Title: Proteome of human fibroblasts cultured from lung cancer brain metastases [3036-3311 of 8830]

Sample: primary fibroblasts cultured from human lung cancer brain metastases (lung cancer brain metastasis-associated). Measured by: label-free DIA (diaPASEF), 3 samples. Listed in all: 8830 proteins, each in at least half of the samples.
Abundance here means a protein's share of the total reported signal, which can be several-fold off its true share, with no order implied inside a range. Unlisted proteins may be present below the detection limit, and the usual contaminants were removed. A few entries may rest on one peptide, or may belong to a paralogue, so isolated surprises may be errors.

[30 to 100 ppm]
gene	accession	protein
AARSD1	Q9BTE6	Alanyl-tRNA editing protein Aarsd1
AASDHPPT	Q9NRN7	L-aminoadipate-semialdehyde dehydrogenase-phosphopantetheinyl transferase
ABCB7	O75027	Iron-sulfur clusters transporter ABCB7, mitochondrial
ABLIM1	O14639	Actin-binding LIM protein 1
ACADSB	P45954	Short/branched chain specific acyl-CoA dehydrogenase, mitochondrial
ACOX1	Q15067	Peroxisomal acyl-coenzyme A oxidase 1
ADPGK	Q9BRR6	ADP-dependent glucokinase
AGTPBP1	Q9UPW5	Cytosolic carboxypeptidase 1
AKT3	Q9Y243	RAC-gamma serine/threonine-protein kinase
ANK1	P16157	Ankyrin-1
ANK3	Q12955	Ankyrin-3
ANXA10	Q9UJ72	Annexin A10
AP1S2	P56377	AP-1 complex subunit sigma-2
APLP2	Q06481	Amyloid beta precursor like protein 2
ARFGEF2	Q9Y6D5	Brefeldin A-inhibited guanine nucleotide-exchange protein 2
ARFIP2	P53365	Arfaptin-2
ARHGAP24	Q8N264	Rho GTPase-activating protein 24
ARHGEF7	Q14155	Rho guanine nucleotide exchange factor 7
ARMC10	Q8N2F6	Armadillo repeat-containing protein 10
ARMC8	Q8IUR7	Armadillo repeat-containing protein 8
ASL	P04424	Argininosuccinate lyase
ATAD1	Q8NBU5	Outer mitochondrial transmembrane helix translocase
ATAD3C	Q5T2N8	ATPase family AAA domain-containing protein 3C
B3GAT3	O94766	Galactosylgalactosylxylosylprotein 3-beta-glucuronosyltransferase 3
BCAS2	O75934	Pre-mRNA-splicing factor SPF27
BCKDHA	P12694	2-oxoisovalerate dehydrogenase subunit alpha, mitochondrial
BCS1L	Q9Y276	Mitochondrial chaperone BCS1
BDP1	A6H8Y1	Transcription factor TFIIIB component B'' homolog
BORCS5	Q969J3	BLOC-1-related complex subunit 5
BPNT2	Q9NX62	Golgi-resident adenosine 3',5'-bisphosphate 3'-phosphatase
BRIX1	Q8TDN6	Ribosome biogenesis protein BRX1 homolog
CACUL1	Q86Y37	CDK2-associated and cullin domain-containing protein 1
CAND2	O75155	Cullin-associated NEDD8-dissociated protein 2
CARD16	Q5EG05	Caspase recruitment domain-containing protein 16
CARMIL1	Q5VZK9	F-actin-uncapping protein LRRC16A
CARS2	Q9HA77	Probable cysteine--tRNA ligase, mitochondrial
CC2D1A	Q6P1N0	Coiled-coil and C2 domain-containing protein 1A
CC2D1B	Q5T0F9	Coiled-coil and C2 domain-containing protein 1B
CCNY	Q8ND76	Cyclin-Y
CDC42BPA	Q5VT25	Serine/threonine-protein kinase MRCK alpha
CDC42EP4	Q9H3Q1	Cdc42 effector protein 4
CELF2	O95319	CUGBP Elav-like family member 2
CFH	P08603	Complement factor H
CHCHD2	Q9Y6H1	Coiled-coil-helix-coiled-coil-helix domain-containing protein 2
CHKB	Q9Y259	Choline/ethanolamine kinase
CLUH	O75153	Clustered mitochondria protein homolog
CMAS	Q8NFW8	N-acylneuraminate cytidylyltransferase
CNRIP1	Q96F85	CB1 cannabinoid receptor-interacting protein 1
COG6	Q9Y2V7	Conserved oligomeric Golgi complex subunit 6
COMMD2	Q86X83	COMM domain-containing protein 2
CPNE2	Q96FN4	Copine-2
CSNK1E	P49674	Casein kinase I isoform epsilon
CTTNBP2NL	Q9P2B4	CTTNBP2 N-terminal-like protein
CUL1	Q13616	Cullin-1
CUL7	Q14999	Cullin-7
CYTH3	O43739	Cytohesin-3
DBT	P11182	Lipoamide acyltransferase component of branched-chain alpha-keto acid dehydrogenase complex, mitochondrial
DCBLD2	Q96PD2	Discoidin, CUB and LCCL domain-containing protein 2
DDX23	Q9BUQ8	Probable ATP-dependent RNA helicase DDX23
DHX30	Q7L2E3	ATP-dependent RNA helicase DHX30
DIAPH3	Q9NSV4	Protein diaphanous homolog 3
DIRAS2	Q96HU8	GTP-binding protein Di-Ras2
DIS3	Q9Y2L1	Exosome complex exonuclease RRP44
DNAAF5	Q86Y56	Dynein axonemal assembly factor 5
DNAJC5	Q9H3Z4	DnaJ homolog subfamily C member 5
DNAJC7	Q99615	DnaJ homolog subfamily C member 7
DOCK11	Q5JSL3	Dedicator of cytokinesis protein 11
DPAGT1	Q9H3H5	UDP-N-acetylglucosamine--dolichyl-phosphate N-acetylglucosaminephosphotransferase
DPY19L3	Q6ZPD9	Protein C-mannosyl-transferase DPY19L3
EHHADH	Q08426	Peroxisomal bifunctional enzyme
EIF4E2	O60573	Eukaryotic translation initiation factor 4E type 2
ELAVL2	Q12926	ELAV-like protein 2
ENO3	P13929	Beta-enolase
EPN2	O95208	Epsin-2
ERO1B	Q86YB8	ERO1-like protein beta
EXOSC4	Q9NPD3	Exosome complex component RRP41
FAS	P25445	Tumor necrosis factor receptor superfamily member 6
FAT1	Q14517	Protocadherin Fat 1
FBXL18	Q96ME1	F-box/LRR-repeat protein 18
FCHO2	Q0JRZ9	F-BAR domain only protein 2
FDFT1	P37268	Squalene synthase
FEN1	P39748	Flap endonuclease 1
FHL3	Q13643	Four and a half LIM domains protein 3
FNTA	P49354	Protein farnesyltransferase/geranylgeranyltransferase type-1 subunit alpha
FRMD8	Q9BZ67	FERM domain-containing protein 8
FTO	Q9C0B1	Alpha-ketoglutarate-dependent dioxygenase FTO
GEMIN5	Q8TEQ6	Gem-associated protein 5
GGA1	Q9UJY5	ADP-ribosylation factor-binding protein GGA1
GGT7	Q9UJ14	Glutathione hydrolase 7
GLMN	Q92990	Glomulin
GLUL	P15104	Glutamine synthetase
GNG10	P50151	Guanine nucleotide-binding protein G(I)/G(S)/G(O) subunit gamma-10
GOPC	Q9HD26	Golgi-associated PDZ and coiled-coil motif-containing protein
GPALPP1	Q8IXQ4	GPALPP motifs-containing protein 1
GRIPAP1	Q4V328	GRIP1-associated protein 1
HDGFL3	Q9Y3E1	Hepatoma-derived growth factor-related protein 3
HECTD1	Q9ULT8	E3 ubiquitin-protein ligase HECTD1
HGH1	Q9BTY7	Protein HGH1 homolog
HMGB2	P26583	High mobility group protein B2
HRAS	P01112	GTPase HRas
IDUA	P35475	Alpha-L-iduronidase
IKBKB	O14920	Inhibitor of nuclear factor kappa-B kinase subunit beta
IKBKG	Q9Y6K9	NF-kappa-B essential modulator
INTS6	Q9UL03	Integrator complex subunit 6
IPO11	Q9UI26	Importin-11
IRAG1	Q9Y6F6	Inositol 1,4,5-triphosphate receptor associated 1
IRAK1	P51617	Interleukin-1 receptor-associated kinase 1
ITGA7	Q13683	Integrin alpha-7
ITPR2	Q14571	Inositol 1,4,5-trisphosphate-gated calcium channel ITPR2
JPT2	Q9H910	Jupiter microtubule associated homolog 2
KCTD21	Q4G0X4	BTB/POZ domain-containing protein KCTD21
KIFBP	Q96EK5	KIF-binding protein
LANCL2	Q9NS86	LanC-like protein 2
LHFPL2	Q6ZUX7	LHFPL tetraspan subfamily member 2 protein
LMBRD1	Q9NUN5	Lysosomal cobalamin transport escort protein LMBD1
LMF1	Q96S06	Lipase maturation factor 1
LPCAT2	Q7L5N7	Lysophosphatidylcholine acyltransferase 2
LRCH4	O75427	Leucine-rich repeat and calponin homology domain-containing protein 4
LRP10	Q7Z4F1	Low-density lipoprotein receptor-related protein 10
LRRC32	Q14392	Transforming growth factor beta activator LRRC32
LSM1	O15116	U6 snRNA-associated Sm-like protein LSm1
LZIC	Q8WZA0	Protein LZIC
MAGT1	Q9H0U3	Dolichyl-diphosphooligosaccharide--protein glycosyltransferase subunit MAGT1
MAK16	Q9BXY0	Protein MAK16 homolog
MAP2K4	P45985	Dual specificity mitogen-activated protein kinase kinase 4
MAPK10	P53779	Mitogen-activated protein kinase 10
MCU	Q8NE86	Calcium uniporter protein, mitochondrial
MEAK7	Q6P9B6	MTOR-associated protein MEAK7
MEST	Q5EB52	Mesoderm-specific transcript homolog protein
MIA2	Q96PC5	Melanoma inhibitory activity protein 2
MICOS10	Q5TGZ0	MICOS complex subunit MIC10
MIPEP	Q99797	Mitochondrial intermediate peptidase
MRI1	Q9BV20	Methylthioribose-1-phosphate isomerase
MRPL1	Q9BYD6	Large ribosomal subunit protein uL1m
MRPL16	Q9NX20	Large ribosomal subunit protein uL16m
MRPL39	Q9NYK5	Large ribosomal subunit protein mL39
MRPL4	Q9BYD3	Large ribosomal subunit protein uL4m
MRPL44	Q9H9J2	Large ribosomal subunit protein mL44
MRPL9	Q9BYD2	Large ribosomal subunit protein bL9m
MRPS18B	Q9Y676	Small ribosomal subunit protein mS40
MRPS5	P82675	Small ribosomal subunit protein uS5m
MT-CO1	P00395	Cytochrome c oxidase subunit 1
MT-ND2	P03891	NADH-ubiquinone oxidoreductase chain 2
MTA2	O94776	Metastasis-associated protein MTA2
MTMR2	Q13614	Phosphatidylinositol-3,5-bisphosphate 3-phosphatase MTMR2
MTMR9	Q96QG7	Myotubularin-related protein 9
MYO19	Q96H55	Unconventional myosin-XIX
NAPRT	Q6XQN6	Nicotinate phosphoribosyltransferase
NASP	P49321	Nuclear autoantigenic sperm protein
NAT10	Q9H0A0	RNA cytidine acetyltransferase
NCKAP1L	P55160	Nck-associated protein 1-like
NEO1	Q92859	Neogenin
NFKB1	P19838	Nuclear factor NF-kappa-B p105 subunit
NIBAN1	Q9BZQ8	Protein Niban 1
NOP2	P46087	28S rRNA (cytosine(4447)-C(5))-methyltransferase
NUB1	Q9Y5A7	NEDD8 ultimate buster 1
NUP43	Q8NFH3	Nucleoporin Nup43
NYNRIN	Q9P2P1	Protein NYNRIN
OCC1	Q8TAD7	Overexpressed in colon carcinoma 1 protein
OCLN	Q16625	Occludin
OPA3	Q9H6K4	Optic atrophy 3 protein
OPLAH	O14841	5-oxoprolinase
OVCA2	Q8WZ82	Esterase OVCA2
PAAF1	Q9BRP4	Proteasomal ATPase-associated factor 1
PAF1	Q8N7H5	RNA polymerase II-associated factor 1 homolog
PCBD1	P61457	Pterin-4-alpha-carbinolamine dehydratase
PCCA	P05165	Propionyl-CoA carboxylase alpha chain, mitochondrial
PDHX	O00330	Pyruvate dehydrogenase protein X component, mitochondrial
PEX19	P40855	Peroxisomal biogenesis factor 19
PGP	A6NDG6	Glycerol-3-phosphate phosphatase
PGPEP1	Q9NXJ5	Pyroglutamyl-peptidase 1
PIK3R2	O00459	Phosphatidylinositol 3-kinase regulatory subunit beta
PLA2G15	Q8NCC3	Lysosomal phospholipase A and acyltransferase
PLCB1	Q9NQ66	1-phosphatidylinositol 4,5-bisphosphate phosphodiesterase beta-1
PLPP6	Q8IY26	Polyisoprenoid diphosphate/phosphate phosphohydrolase PLPP6
PNPT1	Q8TCS8	Polyribonucleotide nucleotidyltransferase 1, mitochondrial
POLDIP3	Q9BY77	Polymerase delta-interacting protein 3
PPCS	Q9HAB8	Phosphopantothenate--cysteine ligase
PPIL3	Q9H2H8	Peptidyl-prolyl cis-trans isomerase-like 3
PPP1R13L	Q8WUF5	RelA-associated inhibitor
PPP2R5E	Q16537	Serine/threonine-protein phosphatase 2A 56 kDa regulatory subunit epsilon isoform
PPP4C	P60510	Serine/threonine-protein phosphatase 4 catalytic subunit
PRP4K	Q13523	Serine/threonine-protein kinase PRP4 homolog
PRPF4	O43172	U4/U6 small nuclear ribonucleoprotein Prp4
PRPSAP1	Q14558	Phosphoribosyl pyrophosphate synthase-associated protein 1
PSD3	Q9NYI0	PH and SEC7 domain-containing protein 3
PSEN1	P49768	Presenilin-1
PSIP1	O75475	PC4 and SFRS1-interacting protein
PTBP2	Q9UKA9	Polypyrimidine tract-binding protein 2
PTPMT1	Q8WUK0	Phosphatidylglycerophosphatase and protein-tyrosine phosphatase 1
PTPN12	Q05209	Tyrosine-protein phosphatase non-receptor type 12
RAB29	O14966	Ras-related protein Rab-7L1
RAB4B	P61018	Ras-related protein Rab-4B
RAD1	O60671	Cell cycle checkpoint protein RAD1
RANBP2	P49792	E3 SUMO-protein ligase RanBP2
RBM4	Q9BWF3	RNA-binding protein 4
RBM42	Q9BTD8	RNA-binding protein 42
RCC2	Q9P258	Protein RCC2
RETREG2	Q8NC44	Reticulophagy regulator 2
RHBDF1	Q96CC6	Inactive rhomboid protein 1
RHOT1	Q8IXI2	Mitochondrial Rho GTPase 1
RILPL1	Q5EBL4	RILP-like protein 1
RIN1	Q13671	Ras and Rab interactor 1
RMDN2	Q96LZ7	Regulator of microtubule dynamics protein 2
RMND1	Q9NWS8	Required for meiotic nuclear division protein 1 homolog
RNF114	Q9Y508	E3 ubiquitin-protein ligase RNF114
RNF139	Q8WU17	E3 ubiquitin-protein ligase RNF139
RNF14	Q9UBS8	E3 ubiquitin-protein ligase RNF14
RNPS1	Q15287	RNA-binding protein with serine-rich domain 1
RPP30	P78346	Ribonuclease P protein subunit p30
RPS6KA3	P51812	Ribosomal protein S6 kinase alpha-3
RRP12	Q5JTH9	RRP12-like protein
RRP1B	Q14684	Ribosomal RNA processing protein 1 homolog B
RTN2	O75298	Reticulon-2
SCAMP2	O15127	Secretory carrier-associated membrane protein 2
SCAMP4	Q969E2	Secretory carrier-associated membrane protein 4
SCLY	Q96I15	Selenocysteine lyase
SCYL2	Q6P3W7	SCY1-like protein 2
SDC1	P18827	Syndecan-1
SELENOF	O60613	Selenoprotein F
SELENOT	P62341	Thioredoxin reductase-like selenoprotein T
SEPTIN8	Q92599	Septin-8
SIAE	Q9HAT2	Sialate O-acetylesterase
SIL1	Q9H173	Nucleotide exchange factor SIL1
SIRT2	Q8IXJ6	NAD-dependent protein deacetylase sirtuin-2
SLC1A4	P43007	Neutral amino acid transporter A
SLC46A3	Q7Z3Q1	Lysosomal proton-coupled steroid conjugate and bile acid symporter SLC46A3
SLC66A3	Q8N755	Solute carrier family 66 member 3
SMAD4	Q13485	Mothers against decapentaplegic homolog 4
SMARCC1	Q92922	SWI/SNF complex subunit SMARCC1
SMC1A	Q14683	Structural maintenance of chromosomes protein 1A
SNAP29	O95721	Synaptosomal-associated protein 29
SNTA1	Q13424	Alpha-1-syntrophin
SORBS2	O94875	Sorbin and SH3 domain-containing protein 2
SORBS3	O60504	Vinexin
SPCS1	Q9Y6A9	Signal peptidase complex subunit 1
SPR	P35270	Sepiapterin reductase
SRC	P12931	Proto-oncogene tyrosine-protein kinase Src
SRPK2	P78362	SRSF protein kinase 2
STAG2	Q8N3U4	Cohesin subunit SA-2
STARD9	Q9P2P6	StAR-related lipid transfer protein 9
STAU1	O95793	Double-stranded RNA-binding protein Staufen homolog 1
SULT1A1	P50225	Sulfotransferase 1A1
SUSD2	Q9UGT4	Sushi domain-containing protein 2
SYNE3	Q6ZMZ3	Nesprin-3
TACC1	O75410	Transforming acidic coiled-coil-containing protein 1
TBC1D2	Q9BYX2	TBC1 domain family member 2A
TBC1D5	Q92609	TBC1 domain family member 5
TCEAL4	Q96EI5	Transcription elongation factor A protein-like 4
THOC1	Q96FV9	THO complex subunit 1
TIMMDC1	Q9NPL8	Complex I assembly factor TIMMDC1, mitochondrial
TM9SF1	O15321	Transmembrane 9 superfamily member 1
TMEM115	Q12893	Transmembrane protein 115
TMEM160	Q9NX00	Transmembrane protein 160
TMEM59	Q9BXS4	Transmembrane protein 59
TMEM63A	O94886	Mechanosensitive cation channel TMEM63A
TMEM87A	Q8NBN3	Transmembrane protein 87A
TNS1	Q9HBL0	Tensin-1
TOMM5	Q8N4H5	Mitochondrial import receptor subunit TOM5 homolog
TPRKB	Q9Y3C4	EKC/KEOPS complex subunit TPRKB
TRA2A	Q13595	Transformer-2 protein homolog alpha
TRIP10	Q15642	Cdc42-interacting protein 4
TSPAN11	A1L157	Tetraspanin-11
TSPEAR	Q8WU66	Thrombospondin-type laminin G domain and EAR repeat-containing protein
TTC13	Q8NBP0	Tetratricopeptide repeat protein 13
UBE2E2	Q96LR5	Ubiquitin-conjugating enzyme E2 E2
UBE4A	Q14139	Ubiquitin conjugation factor E4 A
ULK1	O75385	Serine/threonine-protein kinase ULK1
USP10	Q14694	Ubiquitin carboxyl-terminal hydrolase 10
VIPAS39	Q9H9C1	Spermatogenesis-defective protein 39 homolog
VKORC1L1	Q8N0U8	Vitamin K epoxide reductase complex subunit 1-like protein 1
VPS52	Q8N1B4	Vacuolar protein sorting-associated protein 52 homolog
WDR91	A4D1P6	WD repeat-containing protein 91
YTHDC2	Q9H6S0	3'-5' RNA helicase YTHDC2
ZC3H15	Q8WU90	Zinc finger CCCH domain-containing protein 15
ZFYVE26	Q68DK2	Zinc finger FYVE domain-containing protein 26